# Metabolites detected in the amygdala of conventionally colonized male mice at ZT5

The amygdala was dissected from adult male mice with a normal gut microbiota and profiled by untargeted reversed-phase LC-MS in negative ionization mode. Animals were kept on a 12-hour light/dark cycle and culled at Zeitgeber time 5, five hours after lights on, which falls in the mouse's rest phase. These animals serve as the conventional reference for comparisons with germ-free and antibiotic-treated mice.

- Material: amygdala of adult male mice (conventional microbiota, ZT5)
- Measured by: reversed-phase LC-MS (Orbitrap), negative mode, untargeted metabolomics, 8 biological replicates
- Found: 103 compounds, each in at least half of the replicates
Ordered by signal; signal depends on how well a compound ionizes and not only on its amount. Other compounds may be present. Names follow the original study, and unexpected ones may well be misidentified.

- Choline
- Creatine
- Nicotinamide
- Phosphocholine
- Gamma-aminobutyric acid
- Carnitine
- Inosine
- Proline
- Arginine
- Hexose
- Glutamic acid
- Taurine
- N-Acetylaspartic acid
- Adenosine
- CAR 2:0
- Hydroxyphenyllactic acid
- Phenylalanine
- Glutamine
- Adenine
- Histidine
- Betaine
- Cytidine
- Methionine
- Leucine
- Uridine
- Aspartic acid
- Tyrosine
- Isoleucine
- Imidazole
- Hypoxanthine
- Spermine
- Alanine
- 4-Hydroxybenzaldehyde
- Pyroglutamic acid
- Serine
- Threonic acid
- Thiamine
- 4-Guanidinobutyric acid
- Lysine
- Citrulline
- 3-Methylhistidine
- Guanosine
- Uracil
- N-Acetylarginine
- Xanthine
- Pyridoxal
- N-Acetylglutamine
- Glutathione disulfide
- Asparagine
- Phosphoethanolamine
- 1-Methyladenosine
- Isocitric acid
- Carnosine
- Glycine
- Putrescine
- Methionine sulfoxide
- Malic acid
- Pipecolic acid
- 12,13-DiHOME
- Guanidoacetic acid
- Threonine
- Phenylacetic acid
- Pantothenic acid
- 5-Hydroxymethylfurfural
- Nicotinic acid
- CAR 5:0
- N-Acetylalanine
- N-Acetylneuraminic acid
- N-Acetylornithine
- Deoxycytidine
- Benzaldehyde
- Glutaric acid or Ethylmalonic acid
- Cystine
- N-Acetylmethionine
- Cytosine
- N-Acetylglycine
- Anserine
- Succinic acid
- CAR 3:0
- Tryptophan
- N-Acetylglucosamine
- Sorbitol or Mannitol or Dulcitol
- Creatinine
- 2-(Hydroxymethyl)butanoic acid or 2-Ethylhydracrylic acid
- Fumaric acid
- Glutathione
- N-Acetylglutamic acid
- Ribulose 5-phosphate
- Phosphoenolpyruvic acid
- CAR 4:0
- cis-Aconitic acid
- Acetylhistidine
- Mucic acid
- Ornithine
- 5-Methylcytosine
- 2-Aminoadipic acid
- CDP-choline
- Valine or 5-Aminovaleric acid
- Maltotriose
- Kynurenine
- CDP-ethanolamine
- Acetylcholine
- 2-Oxoglutaric acid

Choline, creatine, nicotinamide and phosphocholine lead the list, followed by the inhibitory neurotransmitter GABA and carnitine. N-acetylaspartate, a neuron-specific metabolite typical of brain tissue, ranks further down. Peak areas also depend on how well each compound ionizes, so the ranking is only a rough guide to how much of each is present. Some annotations rest on accurate mass alone and name several candidate isomers.